# FAM98B – Family with sequence similarity 98 member B in Macaca fascicularis

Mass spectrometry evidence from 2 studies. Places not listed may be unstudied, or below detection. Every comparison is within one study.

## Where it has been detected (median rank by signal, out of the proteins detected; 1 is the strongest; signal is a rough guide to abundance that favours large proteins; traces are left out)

- cerebral cortex | rank 1700 of 5300 (1 study)
- spinal cord | rank 2000 of 5200 (1 study)

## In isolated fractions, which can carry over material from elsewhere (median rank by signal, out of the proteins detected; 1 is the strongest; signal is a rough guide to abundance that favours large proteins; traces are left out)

- cerebral cortex, synaptosomes | rank 1600 of 7900 (1 study)